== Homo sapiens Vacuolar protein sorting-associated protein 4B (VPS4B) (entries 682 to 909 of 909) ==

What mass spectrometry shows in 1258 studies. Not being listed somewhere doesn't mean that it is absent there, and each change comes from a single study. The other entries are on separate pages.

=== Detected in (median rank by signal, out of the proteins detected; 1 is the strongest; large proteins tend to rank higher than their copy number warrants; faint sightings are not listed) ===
frontal cortex: #2200 of 4100 (3 studies, 2000 to 3000)
JHOC-5 cells: #2900 of 6900 (2 studies, 2600 to 3100)
cerebellum: #2100 of 3800 (3 studies, 1400 to 2100)
temporal cortex: #2400 of 4800 (2 studies, 2400 to 2500)
SW1710 cells: #1800 of 2500 (1 study)
MFM223 and MDA-MB-231 cells: #2900 of 6900 (1 study)
iPSC-derived cortical neurons: #2600 of 5500 (2 studies, 2300 to 2900)
BxPC-3 cells: #2000 of 3300 (3 studies, 1200 to 2100)
MDA-MB-231-LM2 cells: #2700 of 5600 (1 study)
cultured adipocytes: #2800 of 6000 (1 study)
occipital cortex: #2200 of 3800 (1 study)
H1944 cells: #1900 of 2700 (1 study)
A375R cells: #2700 of 5600 (1 study)
high-grade glioma: #2500 of 4600 (1 study)
K562 cells: #3000 of 6900 (17 studies, middle half 1600 to 3300)
neural stem cells: #3300 of 8400 (2 studies, 3200 to 3400)
CuFi-5 cells: #2200 of 3700 (1 study)
BE(2)-C cells: #3200 of 7400 (1 study)
IMR-90 cells: #3200 of 7500 (1 study)
OMM2.5 cells: #2100 of 3400 (1 study)
SK-N-BE(2) cells: #3000 of 6600 (2 studies, 2700 to 3400)
neurons: #2800 of 5800 (1 study)
acute myeloid leukemia cells: #2500 of 4300 (1 study)
MO3.13 cells: #2100 of 3100 (1 study)
ABC-1 cells: #2200 of 3300 (1 study)
frontal lobe: #2000 of 2900 (1 study)
A549-hACE2 cells: #3100 of 6700 (1 study)
OV81.2 cells: #3200 of 7200 (1 study)
HSMM-C3 cells: #2400 of 4100 (1 study)
stem cell-derived cardiomyocyte aggregates: #2400 of 4000 (1 study)
IMR-32 cells: #2200 of 3200 (1 study)
interventricular septum: #2800 of 5400 (1 study)
left atrium: #2800 of 5300 (1 study)
SW1990 cells: #3200 of 7000 (1 study)
A549-hACE2 cells (Homo sapiens with Severe acute respiratory syndrome coronavirus 2): #3200 of 6700 (1 study)
KMS-34 cells: #2700 of 4700 (1 study)
HEK293T cells (Homo sapiens with Severe acute respiratory syndrome coronavirus 2): #2800 of 5200 (1 study)
brain organoids (Homo sapiens with Oropouche virus): #2900 of 5200 (1 study)
2-cell embryo: #3100 of 6100 (1 study)
HEK293A cells: #2600 of 4400 (1 study)
aortic valve: #2500 of 3800 (1 study)
hippocampus: #2800 of 4800 (3 studies, 1600 to 2900)
entorhinal cortex: #2800 of 4800 (1 study)
LGG275 astrocytoma cells: #2900 of 5300 (1 study)
dentate gyrus: #2800 of 4900 (1 study)
brainstem: #2600 of 4000 (1 study)
OVSAHO cells: #2900 of 5000 (1 study)
Expi293F cells: #2400 of 3400 (1 study)
right atrium: #3000 of 5200 (2 studies, 2900 to 3200)
SK-N-BE(2) cells (Homo sapiens with Human alphaherpesvirus 3): #3100 of 5600 (1 study)
NIH:OVCAR-3 cells: #3000 of 4900 (1 study)
LPS141 cells: #3400 of 6600 (1 study)
KM12 cells: #3200 of 5500 (2 studies, 1700 to 4700)
CA1 region of hippocampus: #3200 of 5300 (1 study)
right atrial appendage: #2700 of 3900 (1 study)
HFF cells infected with parasites (Toxoplasma gondii with Homo sapiens): #2800 of 4000 (1 study)
proximal tubular epithelial cells: #3700 of 6400 (1 study)
ES-2 cells: #3200 of 4800 (1 study)
N/TERT-1 keratinocytes: #3900 of 6900 (1 study)
IGROV1 cells: #3400 of 5200 (1 study)
CaOV3 cells: #3400 of 5000 (1 study)
OV231 cells: #4300 of 7200 (1 study)
germinal vesicle oocytes: #4000 of 6000 (1 study)
Huh7 cells (Homo sapiens with MERS coronavirus): #4300 of 6900 (1 study)
H460 cells: #4400 of 6500 (1 study)
Huh7 cells (Homo sapiens with SARS coronavirus): #4400 of 6500 (1 study)
hippocampal graft (Homo sapiens with Mus musculus): #4900 of 7600 (1 study)

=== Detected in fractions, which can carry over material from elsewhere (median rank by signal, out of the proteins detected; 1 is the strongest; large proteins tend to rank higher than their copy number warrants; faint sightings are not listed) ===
Caco-2 cells, extracellular vesicles: #21 of 1700 (1 study)
COLO 205 cells, extracellular vesicles: #130 of 2100 (1 study)
urine, extracellular vesicles: #110 of 1300 (10 studies, middle half 56 to 230)
BxPC-3 cells, extracellular vesicles: #200 of 3600 (2 studies, 180 to 210)
culture medium, virions (Mason-Pfizer monkey virus with Homo sapiens): #41 of 140 (1 study)
HUVEC, extracellular vesicles (Homo sapiens with Zika virus): #110 of 660 (1 study)
MCF10A cells, extracellular vesicles: #180 of 1500 (2 studies, 140 to 220)
amniotic fluid, extracellular vesicles: #270 of 3400 (3 studies, 130 to 280)
ARPE-19 cells, extracellular vesicles: #210 of 1700 (1 study)
HT-29 cells, extracellular vesicles: #250 of 2300 (1 study)
fibroblasts, cytosol (Homo sapiens with Murine respirovirus): #420 of 5900 (1 study)
fibroblasts, cytosol: #430 of 6100 (1 study)
OMM2.5 cells, extracellular vesicles: #230 of 1600 (1 study)
LAPC-4 cells, extracellular vesicles: #420 of 5600 (1 study)
HEK293T cells, extracellular vesicles: #300 of 2100 (3 studies, 290 to 390)
BxPC-3 cells, extracellular vesicles (Homo sapiens with Rattus norvegicus): #200 of 960 (1 study)
HIPEC cells, extracellular vesicles: #310 of 2200 (1 study)
spinal cord, synaptoneurosomes: #490 of 5500 (1 study)
HIPEC cells, extracellular vesicles (Homo sapiens with Human betaherpesvirus 5): #350 of 2300 (1 study)
brain white matter, myelin: #520 of 4600 (1 study)
nasal epithelial cells, mucus: #490 of 4000 (1 study)
AGS cells, extracellular vesicles: #310 of 1400 (1 study)
seminal plasma, extracellular vesicles: #380 of 2200 (1 study)
bronchial epithelial cells, mucus: #530 of 4000 (1 study)
MOLM-14 cells, extracellular vesicles: #460 of 2800 (1 study)
appendix, lysosome-enriched fraction: #400 of 2100 (1 study)
HEK293F cells, cytoplasm: #690 of 5700 (1 study)
SW480 cells, extracellular vesicles: #420 of 2000 (1 study)
C91/PL cells, virions (Homo sapiens with Human T-lymphotropic virus 1): #460 of 2100 (1 study)
BLaER1 cells, chromatin: #710 of 4800 (1 study)
HCT116 cells, extracellular vesicles: #450 of 1800 (1 study)
AGS cells, extracellular vesicles (Homo sapiens with Helicobacter pylori): #420 of 1600 (1 study)
KE-37 cells, centrosomes: #630 of 3000 (1 study)
virions (Zaire ebolavirus with Homo sapiens): #680 of 3300 (1 study)
MOLM-13 cells, mitochondria: #570 of 2100 (1 study)
MIA PaCa-2 cells, soluble fraction: #590 of 2000 (1 study)
naive pluripotent stem cells, chromatin: #1000 of 5600 (1 study)
brain microvascular endothelial cells, extracellular vesicles: #740 of 2900 (1 study)
blood plasma, depleted of abundant proteins: #830 of 3500 (2 studies, 560 to 1100)
neuroblastoma xenograft, plasma membrane: #960 of 4400 (1 study)
LNCaP cells, extracellular vesicles: #910 of 3800 (1 study)
Jurkat cells, extracellular vesicles: #940 of 4100 (2 studies, 850 to 1000)
iPSC-derived astrocytes, extracellular vesicles: #930 of 3600 (1 study)
K562 cells, lysosomal insoluble fraction: #960 of 3600 (1 study)
HEK293 cells, cytosol: #980 of 3500 (1 study)
iPSC-derived astrocytes, extracellular vesicles (Homo sapiens with JC polyomavirus): #1000 of 3600 (1 study)
AMO-1 cells, cell surface: #960 of 3300 (1 study)
HEK293F cells, nucleus: #1200 of 5100 (1 study)
HBEC34-KT cells, culture medium: #1300 of 5000 (1 study)
fibroblasts, organelles (Homo sapiens with Murine respirovirus): #1500 of 6700 (1 study)
fibroblasts, organelles: #1600 of 6700 (1 study)
MDA-MB-231 cells, nucleus: #1300 of 4600 (1 study)
cerebral cortex, microvessels: #1600 of 6100 (1 study)
A549 cells, late endosomes (Homo sapiens with Influenza A virus): #2000 of 7200 (1 study)
IMR-90 cells, soluble fraction: #2000 of 7100 (1 study)
A549 cells, early endosomes (Homo sapiens with Influenza A virus): #2200 of 7400 (1 study)
engineered vascular tissue, ECM-enriched extract (guanidine): #2300 of 7800 (1 study)

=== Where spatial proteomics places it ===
cytosol (UniProt gives late endosome membrane): U2OS cells, HEK293 cells, SGBS adipocytes, SGBS preadipocytes, THP-1 cells, iNeurons, iPSC-CMs, CFBE41o- cells, A549 cells

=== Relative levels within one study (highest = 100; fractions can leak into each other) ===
haematopoietic and lymphoid cancer cell lines 100, stomach cancer cell lines 57, large intestine cancer cell lines 57, urinary tract cancer cells 54, down to biliary tract cancer cell lines 27
HCC1143 cells 100, SUM149PT cells 97, HCC38 cells 83, T47D cells 67, down to MDA-MB-157 cells 47
MM1 cells 100, SKM-1 cells 89, HL-60 cells 88, ME-1 cells 87, down to HEL92.1.7 cells 40
COR-L24 cells 100, TT cells 52, KYSE-270 cells 26, SU.86.86 cells 26
U2OS cells 100, RPE1 cells 86, HCT116 cells 84, HEK293T cells 51
SNU-387 cells 100, PH5CH hepatocytes 86, SNU-182 cells 86, HepG2 cells 77, down to HuH-1 cells 48
A431 cells 100, BLM cells 89, Jurkat cells 77, SK-MEL-147 cells 76, down to K562 cells 22
MIA PaCa-2 cells 100, Panc 10.05 cells 90, HPAC cells 81, AsPC-1 cells 41, down to PANC-1 cells 26
SNU-387 cells 100, PH5CH cells 86, SNU-182 cells 86, PH5CH-LTm cells 85, down to HuH-1 cells 49
NCI-H1975 cells culture medium 100, NCI-H23 cells culture medium 81, NCI-H1437 cells culture medium 49
NLF cells 100, NBL-S cells 44, SH-SY5Y cells 42
PANC-1 and stellate cell co-culture 100, PANC-1 cells 95, pancreatic stellate cells 25
SK-OV-3 cells 100, JHOC-5 cells 77, OVSAHO cells 61, NIH:OVCAR-3 cells 59, down to KURAMOCHI cells 31
fractions of neural stem cells: cytosol 100, whole 85, nucleus 44
fractions of DiFi cells: extracellular vesicles 100, heavy extracellular vesicles 18
NOMO-1 cells 100, K562 cells 55, MOLM-16 cells 49
fractions of MDA-MB-231 cells: small extracellular vesicles 100, motile vesicles 38, large extracellular vesicles 37, blebbisomes 27

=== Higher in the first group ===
extracellular vesicles isolated from human amniotic fluid; term vs second trimester gestation: 3.1-fold (n=6)
large extracellular vesicles isolated from blood plasma of healthy adults; 7 days storage vs immediate processing, citrate tube: 13-fold (n=3)
surgically resected breast tissue from patients with triple-negative breast cancer; triple-negative breast tumor vs matched adjacent non-tumor tissue: 1.5-fold (n=9)
human Calu-3 cells; SARS-CoV-2 infection (24 h) vs mock: 1.5-fold (n=3)
human foreskin fibroblast line hFF; SBDS siRNA vs AllStars control siRNA, 2 days: 1.5-fold (n=3)
human foreskin fibroblast line hFF; SBDS siRNA vs AllStars control siRNA, 4 days: 1.4-fold (n=3)
human HCT116 colorectal cancer cells; BRG1 knockout after 8 months vs early time point: 1.7-fold (n=2)
immature hepatocytes (day 16 of differentiation) derived from human embryonic stem cells; HNF4A DNA-binding domain deletion vs wild type, at day 16: 1.6-fold (n=4)
human HFFF-TERT telomerase-immortalised foreskin fibroblasts; MVA infection with cytosine arabinoside (18 h) vs mock-infected: 1.4-fold (n=2)
human induced pluripotent stem cells differentiated into keratinocytes in culture; day 17 of differentiation vs day 0: 2.1-fold (n=5)
human jejunal enteroids derived from adult stem cells; apical-out suspension culture vs Matrigel culture, both in differentiation medium for 6 days: 1.6-fold (n=4)
human JMSU1 bladder cancer cells; erdafitinib-resistant vs parental: 1.8-fold (n=3)
lysosomes isolated by Lyso-IP from human K562 CRISPRi cells (total lysosomal extract); MYLIP knockdown vs non-targeting control: 2.1-fold (n=3)
lysosomes isolated by Lyso-IP from human K562 CRISPRi cells (total lysosomal extract); ATP6V1E1 knockdown vs non-targeting control: 1.5-fold (n=3)
conditioned medium of immortalized Duchenne muscular dystrophy human myotubes; SETDB1 knockdown vs control siRNA, both with TGFb1: quantified only in siSETDB1 + TGFb (n=3)
pancreatic cells differentiated in vitro from human embryonic stem cell line HUES8; day 59 duct-like organoids vs day 13 pancreatic progenitors: 1.3-fold (n=3)
human RD embryonal rhabdomyosarcoma cells; STAU1 knockdown vs control: 1.6-fold (n=3)
sonicate fluid from arthroplasty components removed at revision surgery from people; periprosthetic joint infection vs non-infectious arthroplasty failure: 2-fold (n=24)

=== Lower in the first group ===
primary B cells isolated from human peripheral blood and cultured; EBV infection (2 days) vs uninfected: 1.4-fold (n=3)
primary B cells isolated from human peripheral blood and cultured; EBV infection (4 days) vs uninfected: 2.2-fold (n=3)
primary B cells isolated from human peripheral blood and cultured; EBV infection (7 days) vs uninfected: 2.1-fold (n=3)
primary B cells isolated from human peripheral blood and cultured; EBV infection (14 days) vs uninfected: 2.1-fold (n=3)
primary B cells isolated from human peripheral blood and cultured; EBV infection (28 days) vs uninfected: 2-fold (n=3)
sorted CD14++CD16- classical blood monocytes of adults; ARDS vs healthy control: 2-fold (n=4)
10-week cortical organoids differentiated from human induced pluripotent stem cells vs human induced pluripotent stem cells (UCLiOO017-A-1 line); cortical organoids (IDMA medium) vs undifferentiated iPSCs: 4.3-fold (n=3)
10-week cortical organoids differentiated from human induced pluripotent stem cells vs human induced pluripotent stem cells (UCLiOO017-A-1 line); cortical organoids (BrainPhys medium) vs undifferentiated iPSCs: 13-fold (n=3)
human HEK293 cells; MRPS27 knockout vs wild type: 1.9-fold (n=4)
human hiPSC-derived Ngn2-induced neurons vs human hiPSCs; Ngn2-induced neurons (18 days) vs hiPSCs: 1.6-fold (n=2)
small extracellular vesicles from the supernatant of human iPSC-derived astrocytes; TNFα and IL-1β stimulation (14 days) vs unstimulated: 1.9-fold (n=5)
human iPSC-derived cardiomyocytes; day 60 vs day 5 of maturation, wild type: 1.8-fold (n=3)
human KOLF2.1J iPSCs differentiated into neurons in culture; day 7 of neuronal differentiation vs undifferentiated iPSCs: 1.6-fold (n=5)
human KOLF2.1J iPSCs differentiated into neurons in culture; day 10 of neuronal differentiation vs undifferentiated iPSCs: 1.5-fold (n=5)
human KOLF2.1J iPSCs differentiated into neurons in culture; day 21 of neuronal differentiation vs undifferentiated iPSCs: 1.6-fold (n=5)
human Ff-I01 iPSCs differentiated into hepatocyte-like cells in 2D culture; day 7 of differentiation vs day 0 iPSCs: 1.4-fold (n=3)
human Ff-I01 iPSCs differentiated into hepatocyte-like cells in 2D culture; day 9 of differentiation vs day 0 iPSCs: 1.3-fold (n=3)
human Ff-I01 iPSCs differentiated into hepatocyte-like cells in 2D culture; day 11 of differentiation vs day 0 iPSCs: 1.6-fold (n=3)
human Ff-I01 iPSCs differentiated into hepatocyte-like cells in 2D culture; day 13 of differentiation vs day 0 iPSCs: 1.7-fold (n=3)
human Ff-I01 iPSCs differentiated into hepatocyte-like cells in 2D culture; day 17 of differentiation vs day 0 iPSCs: 2.2-fold (n=2)
immortalized human KM155C25 skeletal muscle satellite cells; differentiation day 3 (72 h) vs proliferating myoblasts (day -1): 1.4-fold (n=3)
immortalized human KM155C25 skeletal muscle satellite cells; differentiation day 4 (96 h) vs proliferating myoblasts (day -1): 1.6-fold (n=3)
RIPA-insoluble protein fraction of human liver tissue; severe alcohol-related hepatitis vs healthy liver: 2.4-fold (n=11)
extracellular vesicles secreted by human MOLM-14 acute myeloid leukemia cells; 100 nM crenolanib vs DMSO control: 1.4-fold (n=3)
extracellular vesicles secreted by human MOLM-14 acute myeloid leukemia cells; 10 nM crenolanib plus 50 nM HPI-1 vs DMSO control: 1.4-fold (n=3)
primary human myotubes differentiated in culture from skeletal muscle myoblasts in serum-free medium; day 10 vs day 1 of differentiation, with IGF1: 1.7-fold (n=4)
orthotopic tumours from human LNCaP prostate cancer cells grown in the prostate of male nude mice; castration-resistant LNCaP-AI vs hormone-naive LNCaP tumours: 2.9-fold (n=3)
human SW620 colorectal adenocarcinoma cells vs human SW480 colorectal adenocarcinoma cells; SW620 vs SW480 cells: 1.3-fold (n=3)
in vitro stimulated primary human T cells; chronic vs acute stimulation at day 6: 1.9-fold (n=3)
in vitro stimulated primary human T cells; chronic vs acute stimulation at day 8: 2.7-fold (n=3)
urine of adult people; CKD stage 5 vs healthy controls: 8.7-fold (n=6)
urine of adult people; CKD stage 5 vs CKD stage 1: 13-fold (n=9)
urine of people in living kidney transplantation; recipients 4 weeks after transplantation vs donors before transplantation: 1.7-fold (n=23)

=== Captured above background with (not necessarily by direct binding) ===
anti-FLAG pull-downs from human 293 cells transfected with FLAG-AK2 vs anti-FLAG pull-downs from human 293 cells transfected with empty vector; FLAG-AK2 pull-down vs empty vector pull-down, both SDA crosslinked in cells: 2.2-fold (n=3)
anti-FLAG pull-downs from human AC16 cardiomyocytes; FLAG-PLIN5 pull-down vs FLAG-β-Gal pull-down: quantified only in PLIN5 wt IP (n=3)
anti-FLAG pull-downs from human AC16 cardiomyocytes; FLAG-PLIN5(Δ461-463) pull-down vs FLAG-β-Gal pull-down: quantified only in PLIN5 Δ461-463 IP (n=3)
anti-GFP pull-downs from human U2OS cells; GFP-VPS4a pull-down vs GFP control pull-down: quantified only in VPS4a bait (n=3)

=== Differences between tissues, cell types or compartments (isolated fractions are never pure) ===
guanidine-HCl extracts of thoracic aortic aneurysm tissue from patients; anion exchange late peak vs protein extract: 3.4-fold lower (n=4)
Homo sapiens cardiac progenitor cells extracellular vesicles; P1 subpopulation vs unfractionated bulk sEVs: 1.9-fold higher (n=4)
Homo sapiens cardiac progenitor cells extracellular vesicles; P2 subpopulation vs unfractionated bulk sEVs: 2.3-fold higher (n=4)
Homo sapiens CD4+ T cells; nucleus vs cytosol, resting cells: 3.5-fold lower (n=3)
Homo sapiens CD4+ T cells; membrane/organelle fraction vs cytosol, resting cells: 3.2-fold lower (n=3)
Homo sapiens cultured cells; nucleus vs cytoplasm in mock-infected cells: 3.3-fold lower (n=4)
conditioned medium of human DiFi colorectal cancer cells; exomeres vs extracellular vesicle pellet, 2D culture: quantified only in EV pellet 2D (n=3)
conditioned medium of human DiFi colorectal cancer cells; supermeres vs extracellular vesicle pellet, 2D culture: 17-fold lower (n=3)
conditioned medium of human DiFi colorectal cancer cells; supermeres vs extracellular vesicle pellet, 3D culture: quantified only in EV pellet 3D (n=3)
conditioned medium of human DiFi colorectal cancer cells grown in a 3D hollow-fiber bioreactor; non-vesicular fraction vs small EVs: quantified only in Small EVs (n=4)
laser-capture microdissected formalin-fixed lung tissue from humans; fibroblastic foci vs IPF alveoli: 2.9-fold higher (n=12)
Homo sapiens; fibroblasts vs iPSCs: 1.4-fold higher (n=3)
Homo sapiens HEK293F cells; nuclear fraction vs cytoplasmic fraction: 1.8-fold lower (n=4)
Homo sapiens; HUVECs vs iPSCs: 2-fold higher (n=3)
extracellular vesicles from conditioned medium of human Jurkat cells; 100,000 g pellet vs 10,000 g pellet: 1.8-fold higher (n=3)
Homo sapiens; MCF-7 vs HEK293 cells: 1.6-fold lower (n=3)
extracellular vesicles from human MDA-MB-231 breast cancer cells; MoVes vs small EVs: 2.5-fold lower (n=3)
human neural stem cells; nucleus vs whole cell input: 1.8-fold lower (n=4)
human neural stem cells; nucleus vs cytosol: 2.3-fold lower (n=4)
Homo sapiens; hSYN1::dTomato+ neurons vs SOX2::EGFP+ progenitors at day 40: 1.4-fold lower (n=3)
Homo sapiens; skull vs pelvis: 1.7-fold lower (n=15)
Homo sapiens trophectoderm stem cells; extruded nanovesicles vs whole cell lysate: 4.5-fold lower (n=5)

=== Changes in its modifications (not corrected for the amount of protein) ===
K155 acetylation (O75351): human HAP1 cells; HDAC3 knockout with catalytically inactive HDAC3 vs wild type: 1.7-fold lower (n=3)
K53 acetylation (O75351): human HAP1 cells; MS-275 (3 µM, 24 h) vs untreated: 1.4-fold lower (n=3)
S102 phosphorylation (O75351): washed blood platelets from healthy adult volunteers; CRP-XL (10 µg/ml, 5 min) vs resting: 1.3-fold lower (n=5)
S102 phosphorylation (O75351): human cardiac organoids derived from pluripotent stem cells in culture; mavacamten vs DMSO control: quantified only in Mavacamten (n=4)
S102 phosphorylation (O75351): human retinal pigment epithelial cells; USP7 inhibitor (4 h) vs untreated: 1.3-fold lower (n=2)
S102 phosphorylation (O75351): human retinal pigment epithelial cells; okadaic acid vs untreated: 1.4-fold lower (n=3)
S93 phosphorylation (O75351): human foreskin fibroblast HFF-1 cells; monkeypox virus infection (24 h) vs mock: 3.2-fold higher (n=5)
S93 phosphorylation (O75351): human pluripotent stem cells differentiating into cerebral organoids; 4 days vs 0 min of differentiation: 1.4-fold higher (n=4)
S93 phosphorylation (O75351): human pluripotent stem cells differentiating into cerebral organoids; 8 days vs 0 min of differentiation: 1.4-fold higher (n=4)